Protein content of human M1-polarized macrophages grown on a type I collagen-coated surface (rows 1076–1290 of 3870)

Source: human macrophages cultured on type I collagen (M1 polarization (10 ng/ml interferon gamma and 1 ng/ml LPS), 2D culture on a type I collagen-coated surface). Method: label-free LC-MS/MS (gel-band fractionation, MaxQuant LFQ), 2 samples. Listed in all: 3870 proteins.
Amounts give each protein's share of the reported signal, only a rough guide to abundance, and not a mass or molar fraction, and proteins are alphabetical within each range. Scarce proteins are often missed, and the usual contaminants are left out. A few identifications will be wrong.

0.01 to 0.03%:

| Gene | Accession |
| --- | --- |
| ABCF1 | Q8NE71 |
| ABHD10 | Q9NUJ1 |
| ABR | Q12979 |
| ACADM | P11310 |
| ACTBL2 | Q562R1 |
| ADSS2 | P30520 |
| AGTRAP | Q6RW13 |
| AIMP1 | Q12904 |
| AKR7A2 | O43488 |
| ANKRD22 | Q5VYY1 |
| ANP32A | P39687 |
| AP3S1 | Q92572 |
| APOL3 | O95236 |
| ARHGAP4 | P98171 |
| ARHGEF1 | Q92888 |
| ARL1 | P40616 |
| ARMT1 | Q9H993 |
| ATOX1 | O00244 |
| ATP1B3 | P54709 |
| ATP6V1F | Q16864 |
| CA2 | P00918 |
| CAB39 | Q9Y376 |
| CALHM6 | Q5R3K3 |
| CD274 | Q9NZQ7 |
| CD36 | P16671 |
| CD81 | P60033 |
| CFH | P08603 |
| CLCN7 | P51798 |
| CLINT1 | Q14677 |
| CMPK1 | P30085 |
| CMPK2 | Q5EBM0 |
| CNN2 | Q99439 |
| CNOT1 | A5YKK6 |
| CNPY3 | Q9BT09 |
| CSDE1 | O75534 |
| CYRIA | Q9H0Q0 |
| DAB2 | P98082 |
| DCTN3 | O75935 |
| DDT/DDTL | P30046 |
| DDX5 | P17844 |
| DHRS4 | Q9BTZ2 |
| DHX15 | O43143 |
| DIABLO | Q9NR28 |
| DIAPH1 | O60610 |
| DICER1 | Q9UPY3 |
| DOCK11 | Q5JSL3 |
| DOK2 | O60496 |
| DYNC1I2 | Q13409 |
| ECI1 | P42126 |
| EIF2S2 | P20042 |
| EIF3E | P60228 |
| EIF3L | Q9Y262 |
| EIF3M | Q7L2H7 |
| ELAVL1 | Q15717 |
| EPB41L2 | O43491 |
| ERH | P84090 |
| ETF1 | P62495 |
| EVL | Q9UI08 |
| FCGRT | P55899 |
| FKBP1A | P62942 |
| FUS | P35637 |
| GALK1 | P51570 |
| GATD3 | P0DPI2 |
| GBE1 | Q04446 |
| GCA | P28676 |
| GFPT1 | Q06210 |
| GIMAP1 | Q8WWP7 |
| GIMAP4 | Q9NUV9 |
| GLA | P06280 |
| GLO1 | Q04760 |
| GLRX3 | O76003 |
| GNAS | P63092 |
| GNB4 | Q9HAV0 |
| GNPTG | Q9UJJ9 |
| GRHPR | Q9UBQ7 |
| GUSB | P08236 |
| H1-10 | Q92522 |
| HCFC1 | P51610 |
| HEL-S-308 | V9HWC8 |
| HIVEP3 | Q5T1R4 |
| HLA-DPB1 | P04440 |
| HMGCL | P35914 |
| HNRNPA0 | Q13151 |
| HNRNPH3 | P31942 |
| HNRNPUL1 | Q9BUJ2 |
| HTATIP2 | Q9BUP3 |
| IDH3A | P50213 |
| IMPDH2 | P12268 |
| IPO7 | O95373 |
| ITGB5 | P18084 |
| ITPR1 | Q14643 |
| KIAA0408 | Q6ZU52 |
| KIF13B | Q9NQT8 |
| KNS2 | Q7RTQ2 |
| LAMP2 | P13473 |
| LETM1 | O95202 |
| LIPA | P38571 |
| LMAN1 | P49257 |
| LY75 | O60449 |
| MAGOHB | Q96A72 |
| MAGT1 | Q9H0U3 |
| MAPK14 | Q16539 |
| MMP9 | P14780 |
| MOGS | Q13724 |
| NCLN | Q969V3 |
| NDRG1 | Q92597 |
| NDUFS1 | P28331 |
| NIPSNAP2 | O75323 |
| NIT2 | Q9NQR4 |
| NPC1 | O15118 |
| NSFL1C | Q9UNZ2 |
| NUDT21 | O43809 |
| NUDT5 | Q9UKK9 |
| NUP205 | Q92621 |
| OPA1 | O60313 |
| P2RX4 | Q99571 |
| PAFAH1B2 | P68402 |
| PARVG | Q9HBI0 |
| PDHA1 | P08559 |
| PGRMC2 | O15173 |
| PITHD1 | Q9GZP4 |
| PPP1CB | P62140 |
| PPP6C | O00743 |
| PPT1 | P50897 |
| PRDX2 | P32119 |
| PREP | P48147 |
| PRPF19 | Q9UMS4 |
| PRPS2 | P11908 |
| PSMB6 | P28072 |
| PSMC4 | P43686 |
| PSMD10 | O75832 |
| PSMD8 | P48556 |
| PTPA | Q15257 |
| PTPN12 | Q05209 |
| Q6LAF9 | Q6LAF9 |
| RAB3GAP2 | Q9H2M9 |
| RALB | P11234 |
| RHEB | Q15382 |
| RP2 | O75695 |
| RPL14 | P50914 |
| RPL21 | P46778 |
| RPL34 | P49207 |
| RRAGA/RRAGB | Q7L523 |
| RTCB | Q9Y3I0 |
| SDHB | P21912 |
| SEPTIN11 | Q9NVA2 |
| SET/SETSIP | Q01105 |
| SHMT2 | P34897 |
| SKP1 | P63208 |
| SLC16A3 | O15427 |
| SLC25A13 | Q9UJS0 |
| SLC35A4 | L0R6Q1 |
| SMARCA5 | O60264 |
| SMC1A | Q14683 |
| SMS | P52788 |
| SNRPA | P09012 |
| SPCS2 | Q15005 |
| SPCS3 | P61009 |
| SRP14 | P37108 |
| SSB | P05455 |
| SSR1 | P43307 |
| STAT2 | P52630 |
| STAT5A | P42229 |
| STK11IP | Q8N1F8 |
| STRAP | Q9Y3F4 |
| SUN2 | Q9UH99 |
| SWAP70 | Q9UH65 |
| TAPT1 | Q6NXT6 |
| TBC1D9B | Q66K14 |
| TBCA | O75347 |
| TECR | Q9NZ01 |
| TIGAR | Q9NQ88 |
| TM9SF4 | Q92544 |
| TMOD3 | Q9NYL9 |
| TNPO1 | Q92973 |
| TOR1AIP1 | Q5JTV8 |
| TRIM21 | P19474 |
| TRIM25 | Q14258 |
| TRIM28 | Q13263 |
| TRPV2 | Q9Y5S1 |
| TTLL12 | Q14166 |
| TUBA1C | Q9BQE3 |
| U2AF2 | P26368 |
| UAP1L1 | Q3KQV9 |
| UBE2M | P61081 |
| USP14 | P54578 |
| VAPA | Q9P0L0 |
| WAS | P42768 |
| YKT6 | O15498 |

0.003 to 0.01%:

| Gene | Accession |
| --- | --- |
| ADAM10 | O14672 |
| AP3M1 | Q9Y2T2 |
| BAG6 | P46379 |
| CAD | P27708 |
| CFB | P00751 |
| EIF4H | Q15056 |
| EMC1 | Q8N766 |
| FUBP1 | Q96AE4 |
| GAK | O14976 |
| GAPVD1 | Q14C86 |
| ITPA | Q9BY32 |
| LYPLA2 | O95372 |
| ME1 | P48163 |
| MTAP | Q13126 |
| NUP210 | Q8TEM1 |
| PITRM1 | Q5JRX3 |
| PLOD1 | Q02809 |
| RAD50 | Q92878 |
| RPL29 | P47914 |
| RPL6 | Q02878 |
| SELENOF | O60613 |
| SERPINB8 | P50452 |
| STK24 | Q9Y6E0 |
| TMBIM1 | Q969X1 |
| TMCO1 | Q9UM00 |
| UQCRFS1/UQCRFS1P1 | P47985 |